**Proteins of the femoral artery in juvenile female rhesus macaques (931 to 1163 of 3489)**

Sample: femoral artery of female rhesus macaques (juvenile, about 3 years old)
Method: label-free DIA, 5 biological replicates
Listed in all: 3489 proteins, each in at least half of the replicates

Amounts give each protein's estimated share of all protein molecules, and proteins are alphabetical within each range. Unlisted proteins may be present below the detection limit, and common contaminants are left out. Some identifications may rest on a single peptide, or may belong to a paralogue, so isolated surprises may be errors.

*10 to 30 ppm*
A0A0B4J1D0
A0A1D5Q182
A0A1D5Q1J8
A0A1D5Q2E5
A0A1D5Q311
A0A1D5Q4F9
A0A1D5Q4G7
A0A1D5Q513
A0A1D5Q585
A0A1D5Q635
A0A1D5Q6B6, Large ribosomal subunit protein eL24
A0A1D5Q6M9
A0A1D5Q7N6
A0A1D5QBE0
A0A1D5QDQ9
A0A1D5QGA7
A0A1D5QGP4
A0A1D5QHZ2
A0A1D5QKD3
A0A1D5QKT2
A0A1D5QN88
A0A1D5QQL7
A0A1D5QQW6
A0A1D5QST3
A0A1D5QUD4
A0A1D5QUH2
A0A1D5QUI1
A0A1D5QUZ8
A0A1D5QV29
A0A1D5QXF3
A0A1D5QYW6
A0A1D5R0K1
A0A1D5R0P8
A0A1D5R2J4
A0A1D5R8H1
A0A1D5R9P8
A0A1D5RBE4
A0A1D5RCH0
A0A1D5RD58
A0A1D5RF14
A0A1D5RFU5
A0A1D5RGK5
A0A1D5RH63
A0A1D5RKP9
A1BG, Alpha-1-B glycoprotein
ACADVL, Very long-chain specific acyl-CoA dehydrogenase, mitochondrial
ACAN, Aggrecan core protein
ACO1, Cytoplasmic aconitate hydratase
ADD1, Alpha-adducin
ADD3, Gamma-adducin isoform b
AHRR, Programmed cell death protein 6
ANP32A, Acidic leucine-rich nuclear phosphoprotein 32 family member
AP1B1, AP complex subunit beta
APCS, Pentraxin family member
APEH, Acylamino-acid-releasing enzyme
APOB, Apolipoprotein B-100
APPL1, DCC-interacting protein 13-alpha
ATP2A2, Calcium-transporting ATPase
ATP5MF, Pentatricopeptide repeat-containing protein 1, mitochondrial
ATP8, ATP synthase complex subunit 8
ATP8B3, Phospholipid-transporting ATPase
BCAP31, B-cell receptor-associated protein
C1S, Complement C1s subcomponent
C8B, Complement component C8 beta chain
CACYBP, Calcyclin-binding protein
CD151, Tetraspanin
CD200, OX-2 membrane glycoprotein
CD93, Complement component C1q receptor
CFD, Complement factor D
COL8A1, Collagen type VIII alpha 1 chain
CPA3, Carboxypeptidase A3
CYB5A, Cytochrome b5
DAG1, Dystroglycan 1
DAZAP1, Cold-inducible RNA-binding protein
DCTN1, Dynactin subunit 1
DCTN3, Dynactin subunit 3
DGKA, Diacylglycerol kinase
DHX9, ATP-dependent RNA helicase A
DNM2, Dynamin-2
ECI1, Enoyl-CoA delta isomerase 1, mitochondrial
EGK_00315, MICOS complex subunit MIC10
EGK_00638, Coiled-coil domain containing 30
EGK_01003, Glycogen debranching enzyme
EGK_01349, Tropomyosin alpha-3 chain
EGK_02109, Nidogen-1
EGK_02217, Laminin subunit alpha-5
EGK_03786, Proliferation-associated protein 2G4
EGK_06286, Protein FAM180B
EGK_07118, Thymocyte nuclear protein 1
EGK_07498, Endoplasmic reticulum resident protein 44
EGK_09812, Basigin
EGK_10515, Tubulin-folding cofactor B
EGK_10517, Cytochrome c oxidase subunit 7A1, mitochondrial
EGK_11230, C1q domain-containing protein
EGK_12054, Coatomer subunit beta'
EGK_14564, Histone H2B
EGK_14797, Man1/Src1-like C-terminal domain-containing protein
EGK_16010, Complement factor I
EGK_18630, Ig-like domain-containing protein
EGK_19911, Retinol-binding protein 4
EGK_21185, NAD(P) transhydrogenase, mitochondrial
ELANE, Elastase, neutrophil expressed
ELAVL1, ELAV-like protein
ENSA, Alpha-endosulfine
EPB41L2, Erythrocyte membrane protein band 4.1 like 2
ERICH3, Quinone oxidoreductase
ESYT2, Extended synaptotagmin-2
F13A1, Coagulation factor XIII A chain
F2, Prothrombin
F6S2N2
F6TM49
F6W4Z5
F6XIK6
F7AUM4
F7BC73, 15-oxoprostaglandin 13-reductase
F7EJW4, NADH dehydrogenase [ubiquinone] iron-sulfur protein 5
F7ESV5
F7GF27
F7GX08
F7H802
F7HAK4
F7HHF9, 26S proteasome regulatory subunit 4
FABP5, Fatty acid binding protein 5
FAH, Fumarylacetoacetase
FH, Fumarate hydratase, mitochondrial
FLII, Protein flightless-1 homolog
G6PD, Glucose-6-phosphate 1-dehydrogenase
G7MS41
G7N6T5
GOT1, Aspartate aminotransferase
GPC6, Glypican 6
GPD1L, Glycerol-3-phosphate dehydrogenase [NAD(+)]
GPX4, Glutathione peroxidase
GRHPR, Glyoxylate reductase/hydroxypyruvate reductase
GSS, Glutathione synthetase
GSTK1, Glutathione S-transferase kappa
GSTM3, Glutathione S-transferase
HBG, Hemoglobin subunit gamma
HDGFL3, HDGF like 3
HDHD2, Haloacid dehalogenase-like hydrolase domain-containing protein 2
HEXB, Beta-hexosaminidase
HIBADH, 3-hydroxyisobutyrate dehydrogenase
HIST1H4H, Histone H4
HNRNPA1, Heterogeneous nuclear ribonucleoprotein A1 isoform b
HP1BP3, Heterochromatin protein 1-binding protein 3
HSPB8, Heat shock protein beta-8
ILF2, Interleukin enhancer-binding factor 2
IMMT, MICOS complex subunit MIC60
ITIH5, Inter-alpha-trypsin inhibitor heavy chain H5 isoform 1
KPNB1, Importin subunit beta-1
LGALS3BP, Galectin-3-binding protein
LHPP, Phospholysine phosphohistidine inorganic pyrophosphate phosphatase
LMAN2, Lectin, mannose binding 2
LMNB1, Lamin B1
LSM7, U6 snRNA-associated Sm-like protein LSm7
LYN, Tyrosine-protein kinase
Mamu-B, B protein
MAPK3, Mitogen-activated protein kinase
MAT2A, S-adenosylmethionine synthase
MBL1, Mannose-binding protein C
MBNL1, Muscleblind like splicing regulator 1
MGST3, Glutathione S-transferase 3, mitochondrial
MPP1, 55 kDa erythrocyte membrane protein
MTHFD1, C-1-tetrahydrofolate synthase, cytoplasmic
MTPN, Myotrophin
NACA, Nascent polypeptide associated complex subunit alpha
NAPA, Alpha-soluble NSF attachment protein
NDST1, N-deacetylase and N-sulfotransferase 1
NDUFA4, Cytochrome c oxidase subunit NDUFA4
NDUFA9, NADH dehydrogenase [ubiquinone] 1 alpha subcomplex subunit 9, mitochondrial
NDUFV2, NADH dehydrogenase [ubiquinone] flavoprotein 2, mitochondrial
NPEPPS, Aminopeptidase
NRIP2, Nuclear receptor interacting protein 2
PAFAH1B3, Platelet-activating factor acetylhydrolase IB subunit alpha1
PALM2AKAP2, PALM2 and AKAP2 fusion
PCBD1, Pterin-4-alpha-carbinolamine dehydratase
PEPD, Xaa-Pro dipeptidase
PFKP, ATP-dependent 6-phosphofructokinase
PGD, 6-phosphogluconate dehydrogenase, decarboxylating
PICALM, Phosphatidylinositol-binding clathrin assembly protein
PITPNA, Phosphatidylinositol transfer protein alpha isoform
PPA1, Inorganic pyrophosphatase
PPA2, Inorganic pyrophosphatase
PPBP, C-X-C motif chemokine
PPP1R7, Protein phosphatase 1 regulatory subunit 7
PRAF2, PRA1 family protein
PRDX4, thioredoxin-dependent peroxiredoxin
PRPS1, Ribose-phosphate pyrophosphokinase 1
PSMA3, Proteasome subunit alpha type
PSMA7, Proteasome subunit alpha type
PSMB4, Proteasome subunit beta
PSMB7, Proteasome subunit beta
PTBP1, Polypyrimidine tract-binding protein 1
RAB21, Ras-related protein Rab-21
RAB5C, small monomeric GTPase
RALY, RALY heteroous nuclear ribonucleoprotein
RAP1A, small monomeric GTPase
RBPMS, RNA binding protein, mRNA processing factor
REEP5, Receptor expression-enhancing protein
RHOT1, Mitochondrial Rho GTPase
RPL23, Large ribosomal subunit protein uL14
RPL30, Large ribosomal subunit protein eL30
RPL4, Large ribosomal subunit protein uL4
RPS11, Small ribosomal subunit protein uS17
RTCB, RNA-splicing ligase RtcB homolog
SARS1, Serine--tRNA ligase, cytoplasmic
SCCPDH, Saccharopine dehydrogenase-like oxidoreductase
SCRN1, Secernin-1 isoform a
SEC23A, Protein transport protein SEC23
SEC31A, Protein transport protein Sec31A
SFXN3, Sidoreflexin
SMC1A, Structural maintenance of chromosomes protein
SMOC1, SPARC related modular calcium binding 1
SNCA, Alpha-synuclein
SPARC, SPARC
SRP9, Signal recognition particle 9 kDa protein
SRPX, Sushi repeat containing protein X-linked
SRSF1, Serine/arginine-rich splicing factor 1
SRSF7, Serine and arginine rich splicing factor 7
SSR1, Translocon-associated protein subunit alpha
SUCLA2, Succinate--CoA ligase [ADP-forming] subunit beta, mitochondrial
TFG, Protein TFG isoform 1
TPT1, Translationally-controlled tumor protein
TWF1, Twinfilin-1
UBE2I, Ubiquitin conjugating enzyme E2 I
UCHL1, Ubiquitin carboxyl-terminal hydrolase
UFC1, Ubiquitin-fold modifier-conjugating enzyme 1
VAPA, Vesicle-associated membrane protein-associated protein A
VAT1, Synaptic vesicle membrane protein VAT-1 homolog
VPS24, Charged multivesicular body protein 3 isoform 1
VPS4B, vesicle-fusing ATPase
WIPF1, WAS/WASL interacting protein family member 1
WNK1, non-specific serine/threonine protein kinase